== Bacillus subtilis Sporulation initiation inhibitor protein Soj (soj) ==

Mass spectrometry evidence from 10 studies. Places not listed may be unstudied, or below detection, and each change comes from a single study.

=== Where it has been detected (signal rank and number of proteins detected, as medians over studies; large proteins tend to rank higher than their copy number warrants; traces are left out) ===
• pellicle biofilm: #840 of 2500 (1 study)
• cultured cells: #790 of 1700 (6 studies, 690 to 1100)
• spores and germinating cells: #740 of 1500 (1 study)
• spores: #870 of 1500 (2 studies, 840 to 910)

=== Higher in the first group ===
• 3% ethanol (60 min) vs untreated, in stressosome deletion strain [Bacillus subtilis PY79 cells with clean deletion of rsbRA-rsbS and all other stressosome components]: 1.6x (n=3)
• 32 h vs 8 h of biofilm growth [pellicle biofilm of Bacillus subtilis NCIB 3610]: 1.5x (n=3)

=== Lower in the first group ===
• ymcA deletion vs (p)ppGpp0 parent, late exponential phase [Bacillus subtilis 168 cells grown in LB]: 1.6x (n=4)